**Homo sapiens IQCJ-SCHIP1 readthrough transcript protein (IQCJ-SCHIP1)**

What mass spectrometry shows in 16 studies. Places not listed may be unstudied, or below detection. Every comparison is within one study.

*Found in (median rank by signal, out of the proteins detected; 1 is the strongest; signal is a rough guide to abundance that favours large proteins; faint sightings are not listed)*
• GSC456 glioblastoma stem cells; rank 3900 of 7000 (1 study)
• hTERT RPE-1 cells; rank 4500 of 7100 (1 study)
• U2OS cells; rank 4600 of 7400 (1 study)
• IMR-90 cells; rank 5200 of 8800 (1 study)
• iPSC-derived astrocytes (Homo sapiens with JC polyomavirus); rank 5300 of 7600 (1 study)
• SH-SY5Y cells; rank 6100 of 9400 (1 study)

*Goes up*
• chronic BRAF-inhibitor resistant vs parental, both DMSO-treated — human K029A melanoma cells — 4.3× (n=3)
• squamous cell carcinoma vs adenocarcinoma — early-stage non-small cell lung cancer tumours — 1.3× (n=32)

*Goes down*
• 6 Gy irradiation (48 h) vs untreated, in PBRM1 knockout cells — human 1BR3-hTERT immortalized fibroblasts — 1.7× (n=2)
• Torin plus ATR inhibitor vs Torin alone — cultured human cells (FamB set) — 1.5× (n=4)
• day 8 vs day 0 of neuronal differentiation — H9 human embryonic stem cells differentiating into induced neurons by NGN2 induction — 1.4× (n=2)
• day 10 vs day 0 of neuronal differentiation — H9 human embryonic stem cells differentiating into induced neurons by NGN2 induction — 1.3× (n=2)
• palbociclib (7 days) vs DMSO, in serum-containing medium — human MDA-MB-231 breast cancer cells — 1.6× (n=2)
• enlarged cells vs contact-inhibited cells, both in palbociclib for 6 days — human RPE1 cells arrested in G1 with palbociclib — 1.6× (n=3)

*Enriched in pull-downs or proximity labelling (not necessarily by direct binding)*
• FRS2-APEX2 pull-down vs FRS2-mNeonGreen no-APEX control, in serum-free medium — streptavidin pull-downs of biotin-phenol-labeled proteins from human UW228 medulloblastoma cells expressing FRS2 fusions — quantified only in APEX2 serum-free (n=3)

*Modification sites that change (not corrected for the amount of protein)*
• S193 phosphorylation (B3KU38): 10% serum (10 min) vs untreated — human HaCaT cells — 1.8× lower (n=4)
• S193 phosphorylation (B3KU38): 4 days vs 0 min of differentiation — human pluripotent stem cells differentiating into cerebral organoids — 1.5× lower (n=4)
• S406 phosphorylation (B3KU38): 10% serum (10 min) vs untreated — human cardiac myocytes (HCM) in culture — 2.6× higher (n=4)
• S406 phosphorylation (B3KU38): 10% serum (10 min) vs untreated — human DLD-1 cells — 9.6× higher (n=4)
• S406 phosphorylation (B3KU38): 10% serum (10 min) vs untreated — human HaCaT cells — 37× higher (n=4)
• S406 phosphorylation (B3KU38): 10% serum (10 min) vs untreated — human MIA PaCa-2 cells — 2× higher (n=4)
• S406 phosphorylation (B3KU38): 10% serum (10 min) vs untreated — human ML-1 cells — 4.3× higher (n=4)